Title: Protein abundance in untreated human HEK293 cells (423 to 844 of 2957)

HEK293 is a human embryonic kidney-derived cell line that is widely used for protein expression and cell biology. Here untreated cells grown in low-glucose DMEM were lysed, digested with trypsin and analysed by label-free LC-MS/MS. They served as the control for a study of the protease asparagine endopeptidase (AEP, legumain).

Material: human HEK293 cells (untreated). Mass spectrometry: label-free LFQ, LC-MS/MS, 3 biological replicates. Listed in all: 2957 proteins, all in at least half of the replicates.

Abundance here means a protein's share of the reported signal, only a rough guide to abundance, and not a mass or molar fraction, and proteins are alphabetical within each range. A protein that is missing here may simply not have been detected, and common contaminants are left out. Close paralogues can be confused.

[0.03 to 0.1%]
gene_name	name
AARS1	Alanine--tRNA ligase, cytoplasmic
ABCE1	ATP-binding cassette sub-family E member 1
ACAT1	Acetyl-CoA acetyltransferase, mitochondrial
ACAT2	Acetyl-CoA acetyltransferase, cytosolic
ACTR2	Actin-related protein 2
ADH5	Alcohol dehydrogenase class-3
ADSL	Adenylosuccinate lyase
AGK	Acylglycerol kinase, mitochondrial
AIFM1	Apoptosis-inducing factor 1, mitochondrial
AIMP2	Aminoacyl tRNA synthase complex-interacting multifunctional protein 2
ANP32E	Acidic leucine-rich nuclear phosphoprotein 32 family member E
ANXA2/ANXA2P2	Annexin A2
AP1B1	AP-1 complex subunit beta-1
API5	Apoptosis inhibitor 5
ARF4	ADP-ribosylation factor 4
ARPC4	Actin-related protein 2/3 complex subunit 4
ATP5PB	ATP synthase peripheral stalk subunit b, mitochondrial
ATP5PD	ATP synthase peripheral stalk subunit d, mitochondrial
ATP6V1A	V-type proton ATPase catalytic subunit A
AURKB	Aurora kinase B
BCLAF1	Bcl-2-associated transcription factor 1
BLMH	Bleomycin hydrolase
BSG	Basigin
BUB3	Mitotic checkpoint protein BUB3
BZW1	eIF5-mimic protein 2
CAD	Multifunctional protein CAD
CALM3/CALM2/CALM1	Calmodulin-3
CAP1	Adenylyl cyclase-associated protein 1
CAPZB	F-actin-capping protein subunit beta
CDC37	Hsp90 co-chaperone Cdc37
CDK4	Cyclin-dependent kinase 4
CDKN2A/CDKN2B	Cyclin-dependent kinase inhibitor 2A
CHORDC1	Cysteine and histidine-rich domain-containing protein 1
CKAP4	Cytoskeleton-associated protein 4
CKMT1A	Creatine kinase U-type, mitochondrial
COPA	Coatomer subunit alpha
COPB2	Coatomer subunit beta'
COPG1	Coatomer subunit gamma-1
COPS3	COP9 signalosome complex subunit 3
COPZ1	Coatomer subunit zeta-1
COX5A	Cytochrome c oxidase subunit 5A, mitochondrial
CPNE3	Copine-3
CSDE1	Cold shock domain-containing protein E1
CSNK2A1/CSNK2A3	Casein kinase II subunit alpha
CSNK2B	Casein kinase II subunit beta
CSTB	Cystatin-B
CTPS1	CTP synthase 1
CUTA	Protein CutA
CYB5R3	NADH-cytochrome b5 reductase 3
CYCS	Cytochrome c
DDOST	Dolichyl-diphosphooligosaccharide--protein glycosyltransferase 48 kDa subunit
DDT/DDTL	D-dopachrome decarboxylase
DDX1	ATP-dependent RNA helicase DDX1
DDX6	Probable ATP-dependent RNA helicase DDX6
DHRS7	Dehydrogenase/reductase SDR family member 7
DHX15	ATP-dependent RNA helicase DHX15
DIS3	Exosome complex exonuclease RRP44
DNAJC8	DnaJ homolog subfamily C member 8
DPYSL5	Dihydropyrimidinase-related protein 5
DYNC1H1	Cytoplasmic dynein 1 heavy chain 1
DYNLL1	Dynein light chain 1, cytoplasmic
ECHS1	Enoyl-CoA hydratase, mitochondrial
EEF1E1	Eukaryotic translation elongation factor 1 epsilon-1
EFTUD2	116 kDa U5 small nuclear ribonucleoprotein component
EIF1	Eukaryotic translation initiation factor 1
EIF1AX/EIF1AY	Eukaryotic translation initiation factor 1A, X-chromosomal
EIF3C/EIF3CL	Eukaryotic translation initiation factor 3 subunit C
EIF3D	Eukaryotic translation initiation factor 3 subunit D
EIF3E	Eukaryotic translation initiation factor 3 subunit E
EIF3F	Eukaryotic translation initiation factor 3 subunit F
EIF3H	Eukaryotic translation initiation factor 3 subunit H
EIF3K	Eukaryotic translation initiation factor 3 subunit K
EIF3L	Eukaryotic translation initiation factor 3 subunit L
EIF4A2	Eukaryotic initiation factor 4A-II
EIF5	Eukaryotic translation initiation factor 5
EIF5B	Eukaryotic translation initiation factor 5B
EIF6	Eukaryotic translation initiation factor 6
ENOPH1	Enolase-phosphatase E1
EPB41	Protein 4.1
ETF1	Eukaryotic peptide chain release factor subunit 1
ETFA	Electron transfer flavoprotein subunit alpha, mitochondrial
EZR	Ezrin
FABP5	Fatty acid-binding protein 5
FARSB	Phenylalanine--tRNA ligase beta subunit
FDPS	Farnesyl pyrophosphate synthase
FEN1	Flap endonuclease 1
FH	Fumarate hydratase, mitochondrial
FHL1	Four and a half LIM domains protein 1
FKBP1A	Peptidyl-prolyl cis-trans isomerase FKBP1A
FKBP3	Peptidyl-prolyl cis-trans isomerase FKBP3
G3BP2	Ras GTPase-activating protein-binding protein 2
GARS1	Glycine--tRNA ligase
GLRX3	Glutaredoxin-3
GLUD1/GLUD2	Glutamate dehydrogenase 1, mitochondrial
GMPS	GMP synthase [glutamine-hydrolyzing]
GNAI3	Guanine nucleotide-binding protein G(i) subunit alpha-3
GNB1	Guanine nucleotide-binding protein G(I)/G(S)/G(T) subunit beta-1
GSTO1	Glutathione S-transferase omega-1
H1-3	Histone H1.3
HACD3	Very-long-chain (3R)-3-hydroxyacyl-CoA dehydratase 3
HADH	Hydroxyacyl-coenzyme A dehydrogenase, mitochondrial
HADHA	Trifunctional enzyme subunit alpha, mitochondrial
HDGF	Hepatoma-derived growth factor
HDHD5	Haloacid dehalogenase-like hydrolase domain-containing 5
HDLBP	Vigilin
HMGB3	High mobility group protein B3
HNRNPUL1	Heterogeneous nuclear ribonucleoprotein U-like protein 1
HSD17B4	Peroxisomal multifunctional enzyme type 2
HYOU1	Hypoxia up-regulated protein 1
IARS1	Isoleucine--tRNA ligase, cytoplasmic
IMMT	MICOS complex subunit MIC60
IQGAP1	Ras GTPase-activating-like protein IQGAP1
KARS1	Lysine--tRNA ligase
LBR	Delta(14)-sterol reductase LBR
LUC7L2	Putative RNA-binding protein Luc7-like 2
MAGOHB	Protein mago nashi homolog 2
MAP4	Microtubule-associated protein 4
MARCKS	Myristoylated alanine-rich C-kinase substrate
MCM2	DNA replication licensing factor MCM2
MCM4	DNA replication licensing factor MCM4
MCM5	DNA replication licensing factor MCM5
MCM6	DNA replication licensing factor MCM6
METAP2	Methionine aminopeptidase 2
MTPN	Myotrophin
MYDGF	Myeloid-derived growth factor
MYH10	Myosin-10
MYH14	Myosin-14
NAA10	N-alpha-acetyltransferase 10
NAA15	N-alpha-acetyltransferase 15, NatA auxiliary subunit
NAP1L4	Nucleosome assembly protein 1-like 4
NUP93	Nuclear pore complex protein Nup93
OTUB1	Ubiquitin thioesterase OTUB1
PABPN1/BCL2L2	Polyadenylate-binding protein 2
PAFAH1B2	Platelet-activating factor acetylhydrolase IB subunit alpha2
PCMT1	Protein-L-isoaspartate(D-aspartate) O-methyltransferase
PDCD6IP	Programmed cell death 6-interacting protein
PDHA1	Pyruvate dehydrogenase E1 component subunit alpha, somatic form, mitochondrial
PDHB	Pyruvate dehydrogenase E1 component subunit beta, mitochondrial
PFN2	Profilin-2
PGRMC1	Membrane-associated progesterone receptor component 1
PITPNB	Phosphatidylinositol transfer protein beta isoform
PNN	Pinin
PNP	Purine nucleoside phosphorylase
PPM1G	Protein phosphatase 1G
PPP1CC	Serine/threonine-protein phosphatase PP1-gamma catalytic subunit
PPP2CA/PPP2CB	Serine/threonine-protein phosphatase 2A catalytic subunit alpha isoform
PRKCSH	Glucosidase 2 subunit beta
PRKDC	DNA-dependent protein kinase catalytic subunit
PRMT5	Protein arginine N-methyltransferase 5
PSMB3	Proteasome subunit beta type-3
PSMB4	Proteasome subunit beta type-4
PSMC1	26S proteasome regulatory subunit 4
PSMC4	26S proteasome regulatory subunit 6B
PSMC5	26S proteasome regulatory subunit 8
PSMC6	26S proteasome regulatory subunit 10B
PSMD1	26S proteasome non-ATPase regulatory subunit 1
PSMD10	26S proteasome non-ATPase regulatory subunit 10
PSMD14	26S proteasome non-ATPase regulatory subunit 14
PSMD2	26S proteasome non-ATPase regulatory subunit 2
PSMD3	26S proteasome non-ATPase regulatory subunit 3
PSMD4	26S proteasome non-ATPase regulatory subunit 4
PSMD6	26S proteasome non-ATPase regulatory subunit 6
PSMD7	26S proteasome non-ATPase regulatory subunit 7
PSME3	Proteasome activator complex subunit 3
PYCR2	Pyrroline-5-carboxylate reductase 2
PYGL	Glycogen phosphorylase, liver form
QARS1	Glutamine--tRNA ligase
RAB14	Ras-related protein Rab-14
RAB7A	Ras-related protein Rab-7a
RAC1	Ras-related C3 botulinum toxin substrate 1
RAP1B/RAP1BL/RAP1A	Ras-related protein Rap-1b
RARS1	Arginine--tRNA ligase, cytoplasmic
RBM3	RNA-binding protein 3
RBM39	RNA-binding protein 39
RCC2	Protein RCC2
RNPEP	Aminopeptidase B
RPA2	Replication protein A 32 kDa subunit
RPL36	Large ribosomal subunit protein eL36
RPL37A	Large ribosomal subunit protein eL43
RPLP2	Large ribosomal subunit protein P2
RPS15	Small ribosomal subunit protein uS19
RPS29	Small ribosomal subunit protein uS14
SAE1	SUMO-activating enzyme subunit 1
SAFB	Scaffold attachment factor B1
SAFB2	Scaffold attachment factor B2
SDHA	Succinate dehydrogenase [ubiquinone] flavoprotein subunit, mitochondrial
SEPTIN11	Septin-11
SEPTIN2	Septin-2
SERBP1	SERPINE1 mRNA-binding protein 1
SF1	Splicing factor 1
SF3A1	Splicing factor 3A subunit 1
SF3A3	Splicing factor 3A subunit 3
SF3B1	Splicing factor 3B subunit 1
SF3B3	Splicing factor 3B subunit 3
SLC1A5	Neutral amino acid transporter B(0)
SLC7A5	Large neutral amino acids transporter small subunit 1
SMC1A	Structural maintenance of chromosomes protein 1A
SMC4	Structural maintenance of chromosomes protein 4
SND1	Staphylococcal nuclease domain-containing protein 1
SNRNP200	U5 small nuclear ribonucleoprotein 200 kDa helicase
SNRPA1	U2 small nuclear ribonucleoprotein A'
SNRPB/SNRPN	Small nuclear ribonucleoprotein-associated proteins B and B'
SNRPD2	Small nuclear ribonucleoprotein Sm D2
SORD	Sorbitol dehydrogenase
SRM	Spermidine synthase
SRP14	Signal recognition particle 14 kDa protein
SRPK2	SRSF protein kinase 2
SRSF9	Serine/arginine-rich splicing factor 9
SSR4	Translocon-associated protein subunit delta
STT3A	Dolichyl-diphosphooligosaccharide--protein glycosyltransferase subunit STT3A
SUGP2	SURP and G-patch domain-containing protein 2
SUGT1	Protein SGT1 homolog
TARS1	Threonine--tRNA ligase 1, cytoplasmic
TCAF1	TRPM8 channel-associated factor 1
TFRC	Transferrin receptor protein 1
TLN1	Talin-1
TMEM33	Transmembrane protein 33
TMX1	Thioredoxin-related transmembrane protein 1
TNPO1	Transportin-1
TOMM20	Mitochondrial import receptor subunit TOM20 homolog
TOMM22	Mitochondrial import receptor subunit TOM22 homolog
TOMM40	Mitochondrial import receptor subunit TOM40 homolog
TOMM70	Mitochondrial import receptor subunit TOM70
TPR	Nucleoprotein TPR
TRA2B	Transformer-2 protein homolog beta
TSN	Translin
TXN	Thioredoxin
TXNDC5	Thioredoxin domain-containing protein 5
UBA2	SUMO-activating enzyme subunit 2
UBAP2L	Ubiquitin-associated protein 2-like
UBE2D3/UBE2D2	Ubiquitin-conjugating enzyme E2 D3
UBE2L3	Ubiquitin-conjugating enzyme E2 L3
UBE2M	NEDD8-conjugating enzyme Ubc12
UBE2O	(E3-independent) E2 ubiquitin-conjugating enzyme
VARS1	Valine--tRNA ligase
VAT1	Synaptic vesicle membrane protein VAT-1 homolog
VPS35	Vacuolar protein sorting-associated protein 35
VTA1	Vacuolar protein sorting-associated protein VTA1 homolog
WARS1	Tryptophan--tRNA ligase, cytoplasmic
YBX3	Y-box-binding protein 3
YTHDF2	YTH domain-containing family protein 2
ZNF207	BUB3-interacting and GLEBS motif-containing protein ZNF207

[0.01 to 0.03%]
gene	protein
ABCB7	Iron-sulfur clusters transporter ABCB7, mitochondrial
ABRACL	Costars family protein ABRACL
ACADM	Medium-chain specific acyl-CoA dehydrogenase, mitochondrial
ACO2	Aconitate hydratase, mitochondrial
ACOT7	Cytosolic acyl coenzyme A thioester hydrolase
ACP1	Low molecular weight phosphotyrosine protein phosphatase
ACTR3	Actin-related protein 3
ADI1	Acireductone dioxygenase
ADSS2	Adenylosuccinate synthetase isozyme 2
ALDH1A2	Retinal dehydrogenase 2
AMOT	Angiomotin
AP2B1	AP-2 complex subunit beta
ASNS	Asparagine synthetase [glutamine-hydrolyzing]
ATAD3A	ATPase family AAA domain-containing protein 3A
ATP2A2	Sarcoplasmic/endoplasmic reticulum calcium ATPase 2
ATP5MG	ATP synthase F(0) complex subunit g, mitochondrial
ATP6V1E1	V-type proton ATPase subunit E 1
ATXN10	Ataxin-10
ATXN2L	Ataxin-2-like protein
BCAS2	Pre-mRNA-splicing factor SPF27
BOLA2	BolA-like protein 2
BPNT1	3'(2'),5'-bisphosphate nucleotidase 1
BZW2	eIF5-mimic protein 1
CDC42	Cell division control protein 42 homolog
CFL2	Cofilin-2
CHD4	Chromodomain-helicase-DNA-binding protein 4
CIAPIN1	Anamorsin
COPS4	COP9 signalosome complex subunit 4
COPS6	COP9 signalosome complex subunit 6
CPSF6	Cleavage and polyadenylation specificity factor subunit 6
CYC1	Cytochrome c1, heme protein, mitochondrial
DCTPP1	dCTP pyrophosphatase 1
DKC1	H/ACA ribonucleoprotein complex subunit DKC1
DLD	Dihydrolipoyl dehydrogenase, mitochondrial
DNAAF5	Dynein axonemal assembly factor 5
DNAJA2	DnaJ homolog subfamily A member 2
DNAJC7	DnaJ homolog subfamily C member 7
DNPH1	5-hydroxymethyl-dUMP N-hydrolase
DPP3	Dipeptidyl peptidase 3
DRG1	Developmentally-regulated GTP-binding protein 1
DSTN	Destrin
DYNC1LI1	Cytoplasmic dynein 1 light intermediate chain 1
EIF4E	Eukaryotic translation initiation factor 4E
EIF4G2	Eukaryotic translation initiation factor 4 gamma 2
ELAC2	Zinc phosphodiesterase ELAC protein 2
ENAH	Protein enabled homolog
EPB41L2	Band 4.1-like protein 2
ERP29	Endoplasmic reticulum resident protein 29
ERP44	Endoplasmic reticulum resident protein 44
ETFB	Electron transfer flavoprotein subunit beta
FAM50A	Protein FAM50A
FAU	Ubiquitin-like FUBI-ribosomal protein eS30 fusion protein
FBL	rRNA 2'-O-methyltransferase fibrillarin
FLNB	Filamin-B
FUBP3	Far upstream element-binding protein 3
FXR1	RNA-binding protein FXR1
GLOD4	Glyoxalase domain-containing protein 4
GNB2	Guanine nucleotide-binding protein G(I)/G(S)/G(T) subunit beta-2
GNL3	Guanine nucleotide-binding protein-like 3
GOT1	Aspartate aminotransferase, cytoplasmic
GRHPR	Glyoxylate reductase/hydroxypyruvate reductase
GRPEL1	GrpE protein homolog 1, mitochondrial
GRSF1	G-rich sequence factor 1
GSPT1/GSPT2	Eukaryotic peptide chain release factor GTP-binding subunit ERF3A
GSTM3	Glutathione S-transferase Mu 3
HADHB	Trifunctional enzyme subunit beta, mitochondrial
HCFC1	Host cell factor 1
HDDC2	5'-deoxynucleotidase HDDC2
HDGFL2	Hepatoma-derived growth factor-related protein 2
HINT1	Adenosine 5'-monophosphoramidase HINT1
HNRNPUL2	Heterogeneous nuclear ribonucleoprotein U-like protein 2
HSPA4L	Heat shock 70 kDa protein 4L
IDH3A	Isocitrate dehydrogenase [NAD] subunit alpha, mitochondrial
IPO4	Importin-4
IPO9	Importin-9
KIFBP	KIF-binding protein
KPNA3	Importin subunit alpha-4
KPNA4	Importin subunit alpha-3
LARP1	La-related protein 1
LARS1	Leucine--tRNA ligase, cytoplasmic
LRRC47	Leucine-rich repeat-containing protein 47
MAD1L1	Mitotic spindle assembly checkpoint protein MAD1
MAP2K2	Dual specificity mitogen-activated protein kinase kinase 2
MARCKSL1	MARCKS-related protein
MMGT1	ER membrane protein complex subunit 5
MOB3A	MOB kinase activator 3A
MRI1	Methylthioribose-1-phosphate isomerase
MRPS22	Small ribosomal subunit protein mS22
MTAP	S-methyl-5'-thioadenosine phosphorylase
MTCH2	Mitochondrial carrier homolog 2
MTHFD2	Bifunctional methylenetetrahydrofolate dehydrogenase/cyclohydrolase, mitochondrial
MYBBP1A	Myb-binding protein 1A
MYL12A/MYL12B/MYL9	Myosin regulatory light chain 12A
NAA50	N-alpha-acetyltransferase 50
NANS	N-acetylneuraminate-9-phosphate synthase
NARS1	Asparagine--tRNA ligase, cytoplasmic
NCAPG	Condensin complex subunit 3
NCAPH	Condensin complex subunit 2
NDUFA13	NADH dehydrogenase [ubiquinone] 1 alpha subcomplex subunit 13
NDUFA8	NADH dehydrogenase [ubiquinone] 1 alpha subcomplex subunit 8
NDUFS1	NADH-ubiquinone oxidoreductase 75 kDa subunit, mitochondrial
NDUFS3	NADH dehydrogenase [ubiquinone] iron-sulfur protein 3, mitochondrial
NOLC1	Nucleolar and coiled-body phosphoprotein 1
NPM3	Nucleoplasmin-3
NUDT5	ADP-sugar pyrophosphatase
NUP210	Nuclear pore membrane glycoprotein 210
PABPC4	Polyadenylate-binding protein 4
PFKM	ATP-dependent 6-phosphofructokinase, muscle type
PGAM5	Serine/threonine-protein phosphatase PGAM5, mitochondrial
PGLS	6-phosphogluconolactonase
PGM1	Phosphoglucomutase-1
PGM2	Phosphopentomutase
PIN1	Peptidyl-prolyl cis-trans isomerase NIMA-interacting 1
PPIF	Peptidyl-prolyl cis-trans isomerase F, mitochondrial
PPP1R14B	Protein phosphatase 1 regulatory subunit 14B
PPP6C	Serine/threonine-protein phosphatase 6 catalytic subunit
PRDX5	Peroxiredoxin-5, mitochondrial
PRKAR2A	cAMP-dependent protein kinase type II-alpha regulatory subunit
PRPF8	Pre-mRNA-processing-splicing factor 8
PRPS2	Ribose-phosphate pyrophosphokinase 2
PSMB7	Proteasome subunit beta type-7
PSMC2	26S proteasome regulatory subunit 7
PSMC3	26S proteasome regulatory subunit 6A
PSMD12	26S proteasome non-ATPase regulatory subunit 12
PSMD8	26S proteasome non-ATPase regulatory subunit 8
PSMF1	Proteasome inhibitor PI31 subunit
PSPC1	Paraspeckle component 1
PYCR1	Pyrroline-5-carboxylate reductase 1, mitochondrial
RAB1A	Ras-related protein Rab-1A
RAVER1	Ribonucleoprotein PTB-binding 1
RBM25	RNA-binding protein 25
RNH1	Ribonuclease inhibitor
RNPS1	RNA-binding protein with serine-rich domain 1
RPL22L1	Ribosomal protein eL22-like
RPL35A	Large ribosomal subunit protein eL33
RPRD1A	Regulation of nuclear pre-mRNA domain-containing protein 1A
RPS28	Small ribosomal subunit protein eS28
RRM2	Ribonucleoside-diphosphate reductase subunit M2
RSL1D1	Ribosomal L1 domain-containing protein 1
RTCB	RNA-splicing ligase RtcB homolog
RTN4	Reticulon-4
SARNP	SAP domain-containing ribonucleoprotein
SCO1	Protein SCO1 homolog, mitochondrial
SEC13	Protein SEC13 homolog
SEPTIN7	Septin-7
SERPINH1	Serpin H1
SFXN1	Sideroflexin-1
SKIC8	Superkiller complex protein 8
SLC16A1	Monocarboxylate transporter 1
SLC25A13	Electrogenic aspartate/glutamate antiporter SLC25A13, mitochondrial
SLC29A1	Equilibrative nucleoside transporter 1
SMC2	Structural maintenance of chromosomes protein 2
SNRNP40	U5 small nuclear ribonucleoprotein 40 kDa protein
SNRPB2	U2 small nuclear ribonucleoprotein B''
SNX2	Sorting nexin-2
SOD2	Superoxide dismutase [Mn], mitochondrial
SPTAN1	Spectrin alpha chain, non-erythrocytic 1
SRPRB	Signal recognition particle receptor subunit beta
SRRM1	Serine/arginine repetitive matrix protein 1
SRSF10	Serine/arginine-rich splicing factor 10
SUCLG1	Succinate--CoA ligase [ADP/GDP-forming] subunit alpha, mitochondrial
TAF15	TATA-binding protein-associated factor 2N
TBCB	Tubulin-folding cofactor B
TCOF1	Treacle protein
TFAM	Transcription factor A, mitochondrial
TFG	Protein TFG
THRAP3	Thyroid hormone receptor-associated protein 3
TMED10	Transmembrane emp24 domain-containing protein 10
TPD52L2	Tumor protein D54
TRA2A	Transformer-2 protein homolog alpha
TTLL12	Tubulin--tyrosine ligase-like protein 12
TUBB8	Tubulin beta-8 chain
TXNL1	Thioredoxin-like protein 1
TYMS	Thymidylate synthase
UNC45A	Protein unc-45 homolog A
UPF1	Regulator of nonsense transcripts 1
USP14	Ubiquitin carboxyl-terminal hydrolase 14
USP5	Ubiquitin carboxyl-terminal hydrolase 5
WDR1	WD repeat-containing protein 1
XRN2	5'-3' exoribonuclease 2